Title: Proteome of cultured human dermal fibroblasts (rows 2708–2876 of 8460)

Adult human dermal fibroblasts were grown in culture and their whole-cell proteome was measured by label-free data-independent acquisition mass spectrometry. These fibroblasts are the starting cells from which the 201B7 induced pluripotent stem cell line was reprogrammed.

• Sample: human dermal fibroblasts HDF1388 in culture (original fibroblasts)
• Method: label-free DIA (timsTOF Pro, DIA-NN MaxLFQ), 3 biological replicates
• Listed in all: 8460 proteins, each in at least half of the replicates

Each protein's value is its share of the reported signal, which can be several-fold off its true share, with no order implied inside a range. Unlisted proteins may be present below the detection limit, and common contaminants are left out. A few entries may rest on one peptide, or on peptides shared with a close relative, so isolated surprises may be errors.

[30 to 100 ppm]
{"gene": "AAMDC", "protein_id": "Q9H7C9", "description": "Mth938 domain-containing protein"}
{"gene": "ABR", "protein_id": "Q12979", "description": "Active breakpoint cluster region-related protein"}
{"gene": "ABRAXAS2", "protein_id": "Q15018", "description": "BRISC complex subunit Abraxas 2"}
{"gene": "ACADS", "protein_id": "P16219", "description": "Short-chain specific acyl-CoA dehydrogenase, mitochondrial"}
{"gene": "ACADSB", "protein_id": "P45954", "description": "Short/branched chain specific acyl-CoA dehydrogenase, mitochondrial"}
{"gene": "ACAP2", "protein_id": "Q15057", "description": "Arf-GAP with coiled-coil, ANK repeat and PH domain-containing protein 2"}
{"gene": "ACTN1", "protein_id": "P12814", "description": "Alpha-actinin-1"}
{"gene": "ALDH16A1", "protein_id": "Q8IZ83", "description": "Aldehyde dehydrogenase family 16 member A1"}
{"gene": "AP1S2", "protein_id": "P56377", "description": "AP-1 complex subunit sigma-2"}
{"gene": "APPL1", "protein_id": "Q9UKG1", "description": "DCC-interacting protein 13-alpha"}
{"gene": "ARHGAP5", "protein_id": "Q13017", "description": "Rho GTPase-activating protein 5"}
{"gene": "ARHGEF17", "protein_id": "Q96PE2", "description": "Rho guanine nucleotide exchange factor 17"}
{"gene": "ARMC8", "protein_id": "Q8IUR7", "description": "Armadillo repeat-containing protein 8"}
{"gene": "ARMC9", "protein_id": "Q7Z3E5", "description": "LisH domain-containing protein ARMC9"}
{"gene": "B4GALT1", "protein_id": "P15291", "description": "Beta-1,4-galactosyltransferase 1"}
{"gene": "BICC1", "protein_id": "Q9H694", "description": "Protein bicaudal C homolog 1"}
{"gene": "BRIX1", "protein_id": "Q8TDN6", "description": "Ribosome biogenesis protein BRX1 homolog"}
{"gene": "BYSL", "protein_id": "Q13895", "description": "Bystin"}
{"gene": "C11orf98", "protein_id": "E9PRG8", "description": "Uncharacterized protein C11orf98"}
{"gene": "CALHM5", "protein_id": "Q8N5C1", "description": "Calcium homeostasis modulator protein 5"}
{"gene": "CASP4", "protein_id": "P49662", "description": "Caspase-4"}
{"gene": "CC2D2A", "protein_id": "Q9P2K1", "description": "Coiled-coil and C2 domain-containing protein 2A"}
{"gene": "CCDC25", "protein_id": "Q86WR0", "description": "Coiled-coil domain-containing protein 25"}
{"gene": "CCNYL1", "protein_id": "Q8N7R7", "description": "Cyclin-Y-like protein 1"}
{"gene": "CDC42EP1", "protein_id": "Q00587", "description": "Cdc42 effector protein 1"}
{"gene": "CDC42EP2", "protein_id": "O14613", "description": "Cdc42 effector protein 2"}
{"gene": "CDK5", "protein_id": "Q00535", "description": "Cyclin-dependent kinase 5"}
{"gene": "CENPB", "protein_id": "P07199", "description": "Major centromere autoantigen B"}
{"gene": "COG3", "protein_id": "Q96JB2", "description": "Conserved oligomeric Golgi complex subunit 3"}
{"gene": "COMMD7", "protein_id": "Q86VX2", "description": "COMM domain-containing protein 7"}
{"gene": "CRYBG1", "protein_id": "Q9Y4K1", "description": "Beta/gamma crystallin domain-containing protein 1"}
{"gene": "DAP3", "protein_id": "P51398", "description": "Small ribosomal subunit protein mS29"}
{"gene": "DEGS1", "protein_id": "O15121", "description": "Sphingolipid delta(4)-desaturase DES1"}
{"gene": "DES", "protein_id": "P17661", "description": "Desmin"}
{"gene": "DNAH10", "protein_id": "Q8IVF4", "description": "Dynein axonemal heavy chain 10"}
{"gene": "DPM3", "protein_id": "Q9P2X0", "description": "Dolichol-phosphate mannosyltransferase subunit 3"}
{"gene": "EEF2K", "protein_id": "O00418", "description": "Eukaryotic elongation factor 2 kinase"}
{"gene": "EIF2AK4", "protein_id": "Q9P2K8", "description": "eIF-2-alpha kinase GCN2"}
{"gene": "EIF4G3", "protein_id": "O43432", "description": "Eukaryotic translation initiation factor 4 gamma 3"}
{"gene": "EMC4", "protein_id": "Q5J8M3", "description": "ER membrane protein complex subunit 4"}
{"gene": "ENAH", "protein_id": "Q8N8S7", "description": "Protein enabled homolog"}
{"gene": "ENTPD1", "protein_id": "P49961", "description": "Ectonucleoside triphosphate diphosphohydrolase 1"}
{"gene": "ERC1", "protein_id": "Q8IUD2", "description": "ELKS/Rab6-interacting/CAST family member 1"}
{"gene": "ERG28", "protein_id": "Q9UKR5", "description": "Ergosterol biosynthetic protein 28 homolog"}
{"gene": "EXOSC10", "protein_id": "Q01780", "description": "Exosome complex component 10"}
{"gene": "EXOSC5", "protein_id": "Q9NQT4", "description": "Exosome complex component RRP46"}
{"gene": "FIP1L1", "protein_id": "Q6UN15", "description": "Pre-mRNA 3'-end-processing factor FIP1"}
{"gene": "FITM2", "protein_id": "Q8N6M3", "description": "Acyl-coenzyme A diphosphatase FITM2"}
{"gene": "FYCO1", "protein_id": "Q9BQS8", "description": "FYVE and coiled-coil domain-containing protein 1"}
{"gene": "GABARAP", "protein_id": "O95166", "description": "Gamma-aminobutyric acid receptor-associated protein"}
{"gene": "GLA", "protein_id": "P06280", "description": "Alpha-galactosidase A"}
{"gene": "GNPNAT1", "protein_id": "Q96EK6", "description": "Glucosamine 6-phosphate N-acetyltransferase"}
{"gene": "GOLGA2", "protein_id": "Q08379", "description": "Golgin subfamily A member 2"}
{"gene": "GOSR1", "protein_id": "O95249", "description": "Golgi SNAP receptor complex member 1"}
{"gene": "GPR176", "protein_id": "Q14439", "description": "G-protein coupled receptor 176"}
{"gene": "GSN", "protein_id": "P06396", "description": "Gelsolin"}
{"gene": "GTPBP1", "protein_id": "O00178", "description": "GTP-binding protein 1"}
{"gene": "HERC6", "protein_id": "Q8IVU3", "description": "Probable E3 ubiquitin-protein ligase HERC6"}
{"gene": "HIBCH", "protein_id": "Q6NVY1", "description": "3-hydroxyisobutyryl-CoA hydrolase, mitochondrial"}
{"gene": "HIP1R", "protein_id": "O75146", "description": "Huntingtin-interacting protein 1-related protein"}
{"gene": "HPS6", "protein_id": "Q86YV9", "description": "BLOC-2 complex member HPS6"}
{"gene": "HSD3B7", "protein_id": "Q9H2F3", "description": "3 beta-hydroxysteroid dehydrogenase type 7"}
{"gene": "HTATIP2", "protein_id": "Q9BUP3", "description": "Protein HTATIP2"}
{"gene": "IKBKB", "protein_id": "O14920", "description": "Inhibitor of nuclear factor kappa-B kinase subunit beta"}
{"gene": "IMPDH1", "protein_id": "P20839", "description": "Inosine-5'-monophosphate dehydrogenase 1"}
{"gene": "INA", "protein_id": "Q16352", "description": "Alpha-internexin"}
{"gene": "ITGA11", "protein_id": "Q9UKX5", "description": "Integrin alpha-11"}
{"gene": "IWS1", "protein_id": "Q96ST2", "description": "Protein IWS1 homolog"}
{"gene": "JUN", "protein_id": "P05412", "description": "Transcription factor Jun"}
{"gene": "KCNMA1", "protein_id": "Q12791", "description": "Calcium-activated potassium channel subunit alpha-1"}
{"gene": "LCMT1", "protein_id": "Q9UIC8", "description": "Leucine carboxyl methyltransferase 1"}
{"gene": "LMOD1", "protein_id": "P29536", "description": "Leiomodin-1"}
{"gene": "LOXL2", "protein_id": "Q9Y4K0", "description": "Lysyl oxidase homolog 2"}
{"gene": "LPIN1", "protein_id": "Q14693", "description": "Phosphatidate phosphatase LPIN1"}
{"gene": "LRCH3", "protein_id": "Q96II8", "description": "DISP complex protein LRCH3"}
{"gene": "LRP10", "protein_id": "Q7Z4F1", "description": "Low-density lipoprotein receptor-related protein 10"}
{"gene": "LRRC31", "protein_id": "Q6UY01", "description": "Leucine-rich repeat-containing protein 31"}
{"gene": "LRRFIP1", "protein_id": "Q32MZ4", "description": "Leucine-rich repeat flightless-interacting protein 1"}
{"gene": "LUC7L3", "protein_id": "O95232", "description": "Luc7-like protein 3"}
{"gene": "MAGT1", "protein_id": "Q9H0U3", "description": "Dolichyl-diphosphooligosaccharide--protein glycosyltransferase subunit MAGT1"}
{"gene": "MAP2K4", "protein_id": "P45985", "description": "Dual specificity mitogen-activated protein kinase kinase 4"}
{"gene": "MARCHF5", "protein_id": "Q9NX47", "description": "E3 ubiquitin-protein ligase MARCHF5"}
{"gene": "MARVELD1", "protein_id": "Q9BSK0", "description": "MARVEL domain-containing protein 1"}
{"gene": "METAP1", "protein_id": "P53582", "description": "Methionine aminopeptidase 1"}
{"gene": "MPG", "protein_id": "P29372", "description": "DNA-3-methyladenine glycosylase"}
{"gene": "MPV17", "protein_id": "P39210", "description": "Mitochondrial inner membrane protein Mpv17"}
{"gene": "MRGPRF", "protein_id": "Q96AM1", "description": "Mas-related G-protein coupled receptor member F"}
{"gene": "MRPL15", "protein_id": "Q9P015", "description": "Large ribosomal subunit protein uL15m"}
{"gene": "MRPL37", "protein_id": "Q9BZE1", "description": "Large ribosomal subunit protein mL37"}
{"gene": "MRPL58", "protein_id": "Q14197", "description": "Large ribosomal subunit protein mL62"}
{"gene": "MRPL9", "protein_id": "Q9BYD2", "description": "Large ribosomal subunit protein bL9m"}
{"gene": "MRPS9", "protein_id": "P82933", "description": "Small ribosomal subunit protein uS9m"}
{"gene": "MSRA", "protein_id": "Q9UJ68", "description": "Mitochondrial peptide methionine sulfoxide reductase"}
{"gene": "NECAP1", "protein_id": "Q8NC96", "description": "Adaptin ear-binding coat-associated protein 1"}
{"gene": "NID2", "protein_id": "Q14112", "description": "Nidogen-2"}
{"gene": "NIPSNAP2", "protein_id": "O75323", "description": "Protein NipSnap homolog 2"}
{"gene": "NISCH", "protein_id": "Q9Y2I1", "description": "Nischarin"}
{"gene": "NIT1", "protein_id": "Q86X76", "description": "Deaminated glutathione amidase"}
{"gene": "NRBF2", "protein_id": "Q96F24", "description": "Nuclear receptor-binding factor 2"}
{"gene": "NUBP2", "protein_id": "Q9Y5Y2", "description": "Cytosolic Fe-S cluster assembly factor NUBP2"}
{"gene": "NUDCD1", "protein_id": "Q96RS6", "description": "NudC domain-containing protein 1"}
{"gene": "NUP188", "protein_id": "Q5SRE5", "description": "Nucleoporin NUP188"}
{"gene": "OCRL", "protein_id": "Q01968", "description": "Inositol polyphosphate 5-phosphatase OCRL"}
{"gene": "OXA1L", "protein_id": "Q15070", "description": "Mitochondrial inner membrane protein OXA1L"}
{"gene": "PAAF1", "protein_id": "Q9BRP4", "description": "Proteasomal ATPase-associated factor 1"}
{"gene": "PDGFRA", "protein_id": "P16234", "description": "Platelet-derived growth factor receptor alpha"}
{"gene": "PES1", "protein_id": "O00541", "description": "Pescadillo homolog"}
{"gene": "PGAM4", "protein_id": "Q8N0Y7", "description": "Probable phosphoglycerate mutase 4"}
{"gene": "PIK3C3", "protein_id": "Q8NEB9", "description": "Phosphatidylinositol 3-kinase catalytic subunit type 3"}
{"gene": "PLPBP", "protein_id": "O94903", "description": "Pyridoxal phosphate homeostasis protein"}
{"gene": "PNPO", "protein_id": "Q9NVS9", "description": "Pyridoxine-5'-phosphate oxidase"}
{"gene": "PPIL3", "protein_id": "Q9H2H8", "description": "Peptidyl-prolyl cis-trans isomerase-like 3"}
{"gene": "PPIL4", "protein_id": "Q8WUA2", "description": "Peptidyl-prolyl cis-trans isomerase-like 4"}
{"gene": "PPP1R21", "protein_id": "Q6ZMI0", "description": "Protein phosphatase 1 regulatory subunit 21"}
{"gene": "PPP6C", "protein_id": "O00743", "description": "Serine/threonine-protein phosphatase 6 catalytic subunit"}
{"gene": "PPP6R3", "protein_id": "Q5H9R7", "description": "Serine/threonine-protein phosphatase 6 regulatory subunit 3"}
{"gene": "PREB", "protein_id": "Q9HCU5", "description": "Guanine nucleotide-exchange factor SEC12"}
{"gene": "PRPF31", "protein_id": "Q8WWY3", "description": "U4/U6 small nuclear ribonucleoprotein Prp31"}
{"gene": "PTPN12", "protein_id": "Q05209", "description": "Tyrosine-protein phosphatase non-receptor type 12"}
{"gene": "PUS1", "protein_id": "Q9Y606", "description": "Pseudouridylate synthase 1 homolog"}
{"gene": "PXDC1", "protein_id": "Q5TGL8", "description": "PX domain-containing protein 1"}
{"gene": "RAB31", "protein_id": "Q13636", "description": "Ras-related protein Rab-31"}
{"gene": "RASA1", "protein_id": "P20936", "description": "Ras GTPase-activating protein 1"}
{"gene": "RFT1", "protein_id": "Q96AA3", "description": "Man(5)GlcNAc(2)-PP-dolichol translocation protein RFT1"}
{"gene": "RGMB", "protein_id": "Q6NW40", "description": "Repulsive guidance molecule B"}
{"gene": "RNF14", "protein_id": "Q9UBS8", "description": "E3 ubiquitin-protein ligase RNF14"}
{"gene": "RRP12", "protein_id": "Q5JTH9", "description": "RRP12-like protein"}
{"gene": "SBF1", "protein_id": "O95248", "description": "Myotubularin-related protein 5"}
{"gene": "SEPSECS", "protein_id": "Q9HD40", "description": "O-phosphoseryl-tRNA(Sec) selenium transferase"}
{"gene": "SH3GLB2", "protein_id": "Q9NR46", "description": "Endophilin-B2"}
{"gene": "SH3KBP1", "protein_id": "Q96B97", "description": "SH3 domain-containing kinase-binding protein 1"}
{"gene": "SHPK", "protein_id": "Q9UHJ6", "description": "Sedoheptulokinase"}
{"gene": "SIL1", "protein_id": "Q9H173", "description": "Nucleotide exchange factor SIL1"}
{"gene": "SLC38A7", "protein_id": "Q9NVC3", "description": "Sodium-coupled neutral amino acid transporter 7"}
{"gene": "SLC44A2", "protein_id": "Q8IWA5", "description": "Choline transporter-like protein 2"}
{"gene": "SNRNP40", "protein_id": "Q96DI7", "description": "U5 small nuclear ribonucleoprotein 40 kDa protein"}
{"gene": "SNW1", "protein_id": "Q13573", "description": "SNW domain-containing protein 1"}
{"gene": "SNX8", "protein_id": "Q9Y5X2", "description": "Sorting nexin-8"}
{"gene": "SORD", "protein_id": "Q00796", "description": "Sorbitol dehydrogenase"}
{"gene": "STAM2", "protein_id": "O75886", "description": "Signal transducing adapter molecule 2"}
{"gene": "TACC1", "protein_id": "O75410", "description": "Transforming acidic coiled-coil-containing protein 1"}
{"gene": "TAF15", "protein_id": "Q92804", "description": "TATA-binding protein-associated factor 2N"}
{"gene": "TANGO2", "protein_id": "Q6ICL3", "description": "Transport and Golgi organization protein 2 homolog"}
{"gene": "TAP2", "protein_id": "Q03519", "description": "Antigen peptide transporter 2"}
{"gene": "TBC1D17", "protein_id": "Q9HA65", "description": "TBC1 domain family member 17"}
{"gene": "TBCEL", "protein_id": "Q5QJ74", "description": "Tubulin-specific chaperone cofactor E-like protein"}
{"gene": "TBL3", "protein_id": "Q12788", "description": "Transducin beta-like protein 3"}
{"gene": "TCP11L1", "protein_id": "Q9NUJ3", "description": "T-complex protein 11-like protein 1"}
{"gene": "TIMM23", "protein_id": "O14925", "description": "Mitochondrial import inner membrane translocase subunit Tim23"}
{"gene": "TMEM192", "protein_id": "Q8IY95", "description": "Transmembrane protein 192"}
{"gene": "TMEM230", "protein_id": "Q96A57", "description": "Transmembrane protein 230"}
{"gene": "TOMM6", "protein_id": "Q96B49", "description": "Mitochondrial import receptor subunit TOM6 homolog"}
{"gene": "TOR1AIP1", "protein_id": "Q5JTV8", "description": "Torsin-1A-interacting protein 1"}
{"gene": "TRAPPC4", "protein_id": "Q9Y296", "description": "Trafficking protein particle complex subunit 4"}
{"gene": "TRIM10", "protein_id": "Q9UDY6", "description": "Tripartite motif-containing protein 10"}
{"gene": "TRIM21", "protein_id": "P19474", "description": "E3 ubiquitin-protein ligase TRIM21"}
{"gene": "TRIM47", "protein_id": "Q96LD4", "description": "E3 ubiquitin-protein ligase TRIM47"}
{"gene": "TSSC4", "protein_id": "Q9Y5U2", "description": "U5 small nuclear ribonucleoprotein TSSC4"}
{"gene": "TUBB2B", "protein_id": "Q9BVA1", "description": "Tubulin beta-2B chain"}
{"gene": "U2SURP", "protein_id": "O15042", "description": "U2 snRNP-associated SURP motif-containing protein"}
{"gene": "UBL4A", "protein_id": "P11441", "description": "Ubiquitin-like protein 4A"}
{"gene": "UBLCP1", "protein_id": "Q8WVY7", "description": "Ubiquitin-like domain-containing CTD phosphatase 1"}
{"gene": "UBTF", "protein_id": "P17480", "description": "Nucleolar transcription factor 1"}
{"gene": "USP8", "protein_id": "P40818", "description": "Ubiquitin carboxyl-terminal hydrolase 8"}
{"gene": "VWF", "protein_id": "P04275", "description": "von Willebrand factor"}
{"gene": "WDR91", "protein_id": "A4D1P6", "description": "WD repeat-containing protein 91"}
{"gene": "YTHDF3", "protein_id": "Q7Z739", "description": "YTH domain-containing family protein 3"}
{"gene": "YY1", "protein_id": "P25490", "description": "Transcriptional repressor protein YY1"}
{"gene": "ZBTB12", "protein_id": "Q9Y330", "description": "Zinc finger and BTB domain-containing protein 12"}